Macaca fascicularis OGA – O-GlcNAcase

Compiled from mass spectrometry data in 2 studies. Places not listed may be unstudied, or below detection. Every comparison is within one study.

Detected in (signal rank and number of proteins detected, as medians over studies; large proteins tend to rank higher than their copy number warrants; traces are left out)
cerebral cortex [rank 1500 of 5300 (1 study)]
spinal cord [rank 1800 of 5200 (1 study)]

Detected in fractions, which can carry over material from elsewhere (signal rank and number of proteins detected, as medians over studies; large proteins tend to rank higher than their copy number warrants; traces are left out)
cerebral cortex, synaptosomes [rank 1500 of 7900 (1 study)]